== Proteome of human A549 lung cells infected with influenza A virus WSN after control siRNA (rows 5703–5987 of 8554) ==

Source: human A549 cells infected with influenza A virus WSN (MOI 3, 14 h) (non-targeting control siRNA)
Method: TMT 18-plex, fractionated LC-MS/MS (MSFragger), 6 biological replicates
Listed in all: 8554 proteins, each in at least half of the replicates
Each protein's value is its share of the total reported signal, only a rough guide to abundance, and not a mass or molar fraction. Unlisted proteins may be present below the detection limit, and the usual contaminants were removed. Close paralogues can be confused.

gene_name	description	share (ppm)	found_in
RBSN	Rabenosyn-5	8.6	6/6
CCNT2	Cyclin-T2	8.6	6/6
UROD	Uroporphyrinogen decarboxylase	8.6	5/6
PLXNA2	Plexin-A2	8.6	6/6
GFUS	GDP-L-fucose synthase	8.6	5/6
KCTD18	BTB/POZ domain-containing protein KCTD18	8.6	6/6
RNF5	E3 ubiquitin-protein ligase RNF5	8.6	6/6
ZNF316	Zinc finger protein 316	8.6	6/6
FLYWCH2	FLYWCH family member 2	8.6	5/6
GPR180	Integral membrane protein GPR180	8.6	6/6
HEBP2	Heme-binding protein 2	8.6	6/6
NR2F2	COUP transcription factor 2	8.6	6/6
IFI16	Gamma-interferon-inducible protein 16	8.6	5/6
PUS10	tRNA pseudouridine synthase Pus10	8.6	6/6
SUOX	Sulfite oxidase, mitochondrial	8.6	6/6
PLPP2	Phospholipid phosphatase 2	8.6	5/6
MKLN1	Muskelin	8.6	6/6
OSTM1	Osteopetrosis-associated transmembrane protein 1	8.5	5/6
MYC	Myc proto-oncogene protein	8.5	6/6
PRDM10	PR domain zinc finger protein 10	8.5	6/6
FZD7	Frizzled-7	8.5	6/6
TCP11L1	T-complex protein 11-like protein 1	8.5	6/6
FUT11	GDP-fucose protein O-fucosyltransferase 4	8.5	6/6
EPB41L5	Band 4.1-like protein 5	8.5	6/6
IFRD2	Interferon-related developmental regulator 2	8.5	6/6
NCDN	Neurochondrin	8.5	5/6
STK25	Serine/threonine-protein kinase 25	8.5	6/6
COMMD9	COMM domain-containing protein 9	8.5	6/6
LATS1	Serine/threonine-protein kinase LATS1	8.5	6/6
MAPKAPK2	MAP kinase-activated protein kinase 2	8.5	5/6
DROSHA	Ribonuclease 3	8.5	6/6
TESC	Calcineurin B homologous protein 3	8.5	6/6
TAPBPL	Tapasin-related protein	8.4	5/6
BNIP2	BCL2/adenovirus E1B 19 kDa protein-interacting protein 2	8.4	6/6
CGRRF1	Cell growth regulator with RING finger domain protein 1	8.4	6/6
TNS1	Tensin-1	8.4	5/6
ARMC9	LisH domain-containing protein ARMC9	8.4	6/6
GABRA5	Gamma-aminobutyric acid receptor subunit alpha-5	8.4	5/6
KATNAL1	Katanin p60 ATPase-containing subunit A-like 1	8.4	5/6
TMEM38B	Trimeric intracellular cation channel type B	8.4	6/6
HELZ2	3'-5' exoribonuclease HELZ2	8.4	6/6
NEO1	Neogenin	8.4	6/6
LGR4	Leucine-rich repeat-containing G-protein coupled receptor 4	8.4	5/6
SDCBP	Syntenin-1	8.4	5/6
NABP2	SOSS complex subunit B1	8.4	5/6
CRABP1	Cellular retinoic acid-binding protein 1	8.4	6/6
ZBTB4	Zinc finger and BTB domain-containing protein 4	8.4	6/6
EBAG9	Receptor-binding cancer antigen expressed on SiSo cells	8.4	5/6
ISOC1	Isochorismatase domain-containing protein 1	8.4	6/6
MTRF1L	Peptide chain release factor 1-like, mitochondrial	8.4	5/6
HOXB8	Homeobox protein Hox-B8	8.4	6/6
RAB23	Ras-related protein Rab-23	8.4	6/6
ALG11	GDP-Man:Man(3)GlcNAc(2)-PP-Dol alpha-1,2-mannosyltransferase	8.3	5/6
MT-ND5	NADH-ubiquinone oxidoreductase chain 5	8.3	4/6
CPEB4	Cytoplasmic polyadenylation element-binding protein 4	8.3	6/6
BOLA1	BolA-like protein 1	8.3	6/6
ZNF629	Zinc finger protein 629	8.3	5/6
SOX9	Transcription factor SOX-9	8.3	6/6
NUDT6	Nucleoside diphosphate-linked moiety X motif 6	8.3	6/6
SNX33	Sorting nexin-33	8.3	6/6
REL	Proto-oncogene c-Rel	8.3	5/6
ANKRD50	Ankyrin repeat domain-containing protein 50	8.3	6/6
ZMIZ2	Zinc finger MIZ domain-containing protein 2	8.3	5/6
GUK1	Guanylate kinase	8.3	6/6
AKAP5	A-kinase anchor protein 5	8.3	6/6
SPPL2A	Signal peptide peptidase-like 2A	8.3	5/6
STRADB	STE20-related kinase adapter protein beta	8.3	3/6
SCRN3	Secernin-3	8.3	5/6
MGAT5	Alpha-1,6-mannosylglycoprotein 6-beta-N-acetylglucosaminyltransferase A	8.3	6/6
NXPE3	NXPE family member 3	8.3	6/6
TERF1	Telomeric repeat-binding factor 1	8.2	6/6
RNF114	E3 ubiquitin-protein ligase RNF114	8.2	6/6
ZHX1	Zinc fingers and homeoboxes protein 1	8.2	5/6
GLUL	Glutamine synthetase	8.2	6/6
DFFB	DNA fragmentation factor subunit beta	8.2	6/6
SPG11	Spatacsin	8.2	5/6
CLK4	Dual specificity protein kinase CLK4	8.2	6/6
FLRT3	Leucine-rich repeat transmembrane protein FLRT3	8.2	6/6
ZNHIT2	Zinc finger HIT domain-containing protein 2	8.2	6/6
UXT	Protein UXT	8.2	6/6
TNIP2	TNFAIP3-interacting protein 2	8.2	6/6
PI4K2B	Phosphatidylinositol 4-kinase type 2-beta	8.2	6/6
MED7	Mediator of RNA polymerase II transcription subunit 7	8.2	5/6
GLTP	Glycolipid transfer protein	8.2	6/6
BSCL2	Seipin	8.2	6/6
CALCOCO2	Calcium-binding and coiled-coil domain-containing protein 2	8.2	6/6
MCEE	Methylmalonyl-CoA epimerase, mitochondrial	8.2	5/6
MRPL34	Large ribosomal subunit protein bL34m	8.2	6/6
TSC22D4	TSC22 domain family protein 4	8.2	6/6
SELENOO	Protein adenylyltransferase SelO, mitochondrial	8.2	6/6
UBL5	Ubiquitin-like protein 5	8.1	4/6
PIK3R2	Phosphatidylinositol 3-kinase regulatory subunit beta	8.1	6/6
SULT1A1	Sulfotransferase 1A1	8.1	6/6
EXTL2	Exostosin-like 2	8.1	6/6
IFNGR1	Interferon gamma receptor 1	8.1	6/6
WDR13	WD repeat-containing protein 13	8.1	6/6
HFE	Hereditary hemochromatosis protein	8.1	6/6
BCL7C	B-cell CLL/lymphoma 7 protein family member C	8.1	6/6
PPCDC	Phosphopantothenoylcysteine decarboxylase	8.1	6/6
GNL1	Guanine nucleotide-binding protein-like 1	8.1	6/6
SCAI	Protein SCAI	8.1	6/6
INAVA	Innate immunity activator protein	8.1	6/6
TACC3	Transforming acidic coiled-coil-containing protein 3	8.1	6/6
C7orf25	UPF0415 protein C7orf25	8.1	6/6
PYURF	Protein preY, mitochondrial	8.1	6/6
VPS16	Vacuolar protein sorting-associated protein 16 homolog	8.1	6/6
UBE2F	NEDD8-conjugating enzyme UBE2F	8.1	6/6
IMPA2	Inositol monophosphatase 2	8.1	6/6
KIFAP3	Kinesin-associated protein 3	8.1	6/6
COL18A1	Collagen alpha-1(XVIII) chain	8	5/6
ZBTB21	Zinc finger and BTB domain-containing protein 21	8	6/6
YRDC	Threonylcarbamoyl-AMP synthase	8	6/6
RASSF2	Ras association domain-containing protein 2	8	6/6
TRAF6	TNF receptor-associated factor 6	8	6/6
BIN3	Bridging integrator 3	8	6/6
HOMER3	Homer protein homolog 3	8	6/6
WRAP53	Telomerase Cajal body protein 1	8	6/6
MGLL	Monoglyceride lipase	8	5/6
MRPL35	Large ribosomal subunit protein bL35m	8	6/6
BLOC1S2	Biogenesis of lysosome-related organelles complex 1 subunit 2	8	5/6
CRYZL1	Quinone oxidoreductase-like protein 1	8	6/6
MAPKAP1	Target of rapamycin complex 2 subunit MAPKAP1	8	6/6
DOP1B	Protein DOP1B	8	6/6
TGFBRAP1	Transforming growth factor-beta receptor-associated protein 1	8	5/6
TMEM164	Transmembrane protein 164	8	4/6
AP5M1	AP-5 complex subunit mu-1	8	6/6
DEPDC5	GATOR1 complex protein DEPDC5	8	6/6
GLRX	Glutaredoxin-1	7.9	6/6
BAG1	BAG family molecular chaperone regulator 1	7.9	6/6
ULK1	Serine/threonine-protein kinase ULK1	7.9	6/6
ABI2	Abl interactor 2	7.9	5/6
ZC3H10	Zinc finger CCCH domain-containing protein 10	7.9	6/6
GLT8D1	Glycosyltransferase 8 domain-containing protein 1	7.9	6/6
RNF170	E3 ubiquitin-protein ligase RNF170	7.9	5/6
ALKBH1	Nucleic acid dioxygenase ALKBH1	7.9	6/6
MIER1	Mesoderm induction early response protein 1	7.9	6/6
ZNF740	Zinc finger protein 740	7.9	5/6
KLHL36	Kelch-like protein 36	7.9	6/6
DMAC2	Distal membrane-arm assembly complex protein 2	7.9	5/6
ATAD3B	ATPase family AAA domain-containing protein 3B	7.9	5/6
COL5A2	Collagen alpha-2(V) chain	7.9	6/6
AP4M1	AP-4 complex subunit mu-1	7.9	6/6
TGFBR1	TGF-beta receptor type-1	7.9	6/6
SPINT2	Kunitz-type protease inhibitor 2	7.9	4/6
ING4	Inhibitor of growth protein 4	7.9	6/6
PCLAF	PCNA-associated factor	7.8	6/6
ALG8	Dolichyl pyrophosphate Glc1Man9GlcNAc2 alpha-1,3-glucosyltransferase	7.8	5/6
UBE2L6	Ubiquitin/ISG15-conjugating enzyme E2 L6	7.8	6/6
BAD	Bcl2-associated agonist of cell death	7.8	6/6
ZNF655	Zinc finger protein 655	7.8	3/6
RAC3	Ras-related C3 botulinum toxin substrate 3	7.8	6/6
RASSF3	Ras association domain-containing protein 3	7.8	6/6
CENATAC	Centrosomal AT-AC splicing factor	7.8	6/6
SYBU	Syntabulin	7.8	6/6
BUB1B	Mitotic checkpoint serine/threonine-protein kinase BUB1 beta	7.8	5/6
ADCY3	Adenylate cyclase type 3	7.8	5/6
PIK3CB	Phosphatidylinositol 4,5-bisphosphate 3-kinase catalytic subunit beta isoform	7.8	6/6
UQCC1	Ubiquinol-cytochrome c reductase complex assembly factor 1	7.8	5/6
RALBP1	RalA-binding protein 1	7.8	6/6
NAT14	Probable N-acetyltransferase 14	7.8	5/6
WDR35	WD repeat-containing protein 35	7.7	6/6
UBE2S	Ubiquitin-conjugating enzyme E2 S	7.7	6/6
KAT6B	Histone acetyltransferase KAT6B	7.7	6/6
NME2P1	Putative nucleoside diphosphate kinase	7.7	6/6
TTC9C	Tetratricopeptide repeat protein 9C	7.7	6/6
CCDC9B	Coiled-coil domain-containing protein 9B	7.7	6/6
MTMR10	Myotubularin-related protein 10	7.7	6/6
CUEDC1	CUE domain-containing protein 1	7.7	6/6
TMEM17	Transmembrane protein 17	7.7	5/6
SH3BP5L	SH3 domain-binding protein 5-like	7.7	6/6
C3orf33	Protein C3orf33	7.7	5/6
PRKCE	Protein kinase C epsilon type	7.7	6/6
ANGEL1	Protein angel homolog 1	7.7	6/6
TPRG1L	Tumor protein p63-regulated gene 1-like protein	7.7	6/6
ERO1B	ERO1-like protein beta	7.7	6/6
ITM2B	Integral membrane protein 2B	7.7	6/6
ERBB2	Receptor tyrosine-protein kinase erbB-2	7.7	6/6
MFSD6	Major facilitator superfamily domain-containing protein 6	7.7	6/6
MANEAL	Glycoprotein endo-alpha-1,2-mannosidase-like protein	7.7	6/6
TJP3	Tight junction protein ZO-3	7.7	6/6
KANSL2	KAT8 regulatory NSL complex subunit 2	7.7	6/6
RPGR	X-linked retinitis pigmentosa GTPase regulator	7.7	6/6
BCL2L12	Bcl-2-like protein 12	7.6	6/6
TMEM184B	Transmembrane protein 184B	7.6	6/6
UBTD1	Ubiquitin domain-containing protein 1	7.6	5/6
SMDT1	Essential MCU regulator, mitochondrial	7.6	5/6
CRELD1	Protein disulfide isomerase CRELD1	7.6	5/6
ACTC1	Actin, alpha cardiac muscle 1	7.6	3/6
DPH2	2-(3-amino-3-carboxypropyl)histidine synthase subunit 2	7.6	6/6
MT-ND4	NADH-ubiquinone oxidoreductase chain 4	7.6	6/6
NSMAF	Protein FAN	7.6	6/6
TAF1C	TATA box-binding protein-associated factor RNA polymerase I subunit C	7.6	5/6
TBL1X	F-box-like/WD repeat-containing protein TBL1X	7.6	6/6
PYCARD	Apoptosis-associated speck-like protein containing a CARD	7.6	4/6
TOM1L2	TOM1-like protein 2	7.6	5/6
FANCA	Fanconi anemia group A protein	7.6	6/6
ALS2	Alsin	7.6	6/6
ASB9	Ankyrin repeat and SOCS box protein 9	7.6	6/6
CYLD	Ubiquitin carboxyl-terminal hydrolase CYLD	7.6	6/6
TRPT1	tRNA 2'-phosphotransferase 1	7.6	6/6
FIZ1	Flt3-interacting zinc finger protein 1	7.6	6/6
LDAF1	Lipid droplet assembly factor 1	7.6	6/6
MNT	Max-binding protein MNT	7.6	6/6
SNAPC4	snRNA-activating protein complex subunit 4	7.6	6/6
FZD2	Frizzled-2	7.6	6/6
GCA	Grancalcin	7.6	6/6
GNAQ	Guanine nucleotide-binding protein G(q) subunit alpha	7.6	5/6
PDLIM2	PDZ and LIM domain protein 2	7.5	6/6
TMEM87B	Transmembrane protein 87B	7.5	5/6
RABGAP1L	Rab GTPase-activating protein 1-like	7.5	6/6
AKT3	RAC-gamma serine/threonine-protein kinase	7.5	6/6
JCAD	Junctional cadherin 5-associated protein	7.5	6/6
SUV39H2	Histone-lysine N-methyltransferase SUV39H2	7.5	6/6
NQO2	Ribosyldihydronicotinamide dehydrogenase [quinone]	7.5	4/6
TSPAN14	Tetraspanin-14	7.5	5/6
UGCG	Ceramide glucosyltransferase	7.5	6/6
NHLRC3	NHL repeat-containing protein 3	7.5	5/6
MALSU1	Mitochondrial assembly of ribosomal large subunit protein 1	7.5	6/6
RPS6KA5	Ribosomal protein S6 kinase alpha-5	7.5	6/6
RAB27A	Ras-related protein Rab-27A	7.5	4/6
ORMDL1	ORM1-like protein 1	7.5	6/6
CDC20	Cell division cycle protein 20 homolog	7.5	6/6
AMOTL2	Angiomotin-like protein 2	7.5	6/6
PHACTR4	Phosphatase and actin regulator 4	7.5	6/6
KMT2C	Histone-lysine N-methyltransferase 2C	7.4	5/6
MKKS	Alternative protein MKKS	7.4	4/6
TMEM231	Transmembrane protein 231	7.4	6/6
BORCS6	BLOC-1-related complex subunit 6	7.4	5/6
ANKIB1	Ankyrin repeat and IBR domain-containing protein 1	7.4	6/6
CCDC43	Coiled-coil domain-containing protein 43	7.4	6/6
RMDN2	Regulator of microtubule dynamics protein 2	7.4	6/6
RNF169	E3 ubiquitin-protein ligase RNF169	7.4	6/6
COPS7B	COP9 signalosome complex subunit 7b	7.4	5/6
CCDC117	Coiled-coil domain-containing protein 117	7.4	5/6
PTGR2	Prostaglandin reductase 2	7.4	3/6
CNTROB	Centrobin	7.4	6/6
TRAPPC14	Trafficking protein particle complex subunit 14	7.4	6/6
SARAF	Store-operated calcium entry-associated regulatory factor	7.4	5/6
PISD	Phosphatidylserine decarboxylase proenzyme, mitochondrial	7.4	6/6
SPC24	Kinetochore protein Spc24	7.4	6/6
STAT2	Signal transducer and activator of transcription 2	7.4	6/6
DYNLL2	Dynein light chain 2, cytoplasmic	7.4	6/6
SRXN1	Sulfiredoxin-1	7.4	5/6
HAUS5	HAUS augmin-like complex subunit 5	7.4	6/6
MEGF9	Multiple epidermal growth factor-like domains protein 9	7.4	6/6
MCRIP1	Mapk-regulated corepressor-interacting protein 1	7.4	6/6
TUBGCP5	Gamma-tubulin complex component 5	7.3	6/6
SPCS1	Signal peptidase complex subunit 1	7.3	5/6
DYM	Dymeclin	7.3	5/6
EEF1AKMT2	EEF1A lysine methyltransferase 2	7.3	6/6
BORCS7	BLOC-1-related complex subunit 7	7.3	5/6
MIGA2	Mitoguardin 2	7.3	6/6
RAD9A	Cell cycle checkpoint control protein RAD9A	7.3	6/6
CSPP1	Centrosome and spindle pole-associated protein 1	7.3	6/6
ING1	Inhibitor of growth protein 1	7.3	6/6
FAM193A	Protein FAM193A	7.3	6/6
RIPK1	Receptor-interacting serine/threonine-protein kinase 1	7.3	6/6
ZNF652	Zinc finger protein 652	7.3	6/6
NDUFA11	NADH dehydrogenase [ubiquinone] 1 alpha subcomplex subunit 11	7.3	4/6
SIN3B	Paired amphipathic helix protein Sin3b	7.3	6/6
CERS5	Ceramide synthase 5	7.3	6/6
FRRS1	Ferric-chelate reductase 1	7.3	5/6
SNF8	Vacuolar-sorting protein SNF8	7.3	6/6
NPAT	Protein NPAT	7.2	6/6
KAT5	Histone acetyltransferase KAT5	7.2	5/6
SLC43A2	Large neutral amino acids transporter small subunit 4	7.2	6/6
AMIGO2	Amphoterin-induced protein 2	7.2	6/6
GJA1	Gap junction alpha-1 protein	7.2	6/6
PMM1	Phosphomannomutase 1	7.2	6/6
FAM118A	Protein FAM118A	7.2	5/6
SPPL2B	Signal peptide peptidase-like 2B	7.2	6/6
RTTN	Rotatin	7.2	6/6
PTPN3	Tyrosine-protein phosphatase non-receptor type 3	7.2	6/6
BRMS1	Breast cancer metastasis-suppressor 1	7.2	5/6
VPS37B	Vacuolar protein sorting-associated protein 37B	7.2	6/6
UGT1A9	UDP-glucuronosyltransferase 1A9	7.2	5/6
EPC2	Enhancer of polycomb homolog 2	7.2	5/6
MMAA	Methylmalonic aciduria type A protein, mitochondrial	7.2	6/6
NUFIP1	FMR1-interacting protein NUFIP1	7.2	6/6
MTR	Methionine synthase	7.2	6/6
DGKZ	Diacylglycerol kinase zeta	7.2	6/6
BET1	BET1 homolog	7.2	5/6
ZFP41	Zinc finger protein 41 homolog	7.2	3/6
SELENOS	Selenoprotein S	7.1	5/6
NAV1	Neuron navigator 1	7.1	6/6